LEM domain-containing protein 1 (LEMD1), Homo sapiens

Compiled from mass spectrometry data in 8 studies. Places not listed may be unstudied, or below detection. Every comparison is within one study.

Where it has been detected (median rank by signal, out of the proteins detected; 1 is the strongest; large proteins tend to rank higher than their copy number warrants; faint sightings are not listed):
metastatic pancreatic ductal adenocarcinoma tumor	#1800 of 7000 (1 study)
sperm	#1400 of 3200 (6 studies, 1100 to 3900)

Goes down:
human induced pluripotent stem cells 201B7 vs human dermal fibroblasts HDF1388 in culture | iPSC 201B7 vs parental dermal fibroblasts | quantified only in Fibroblasts (n=3)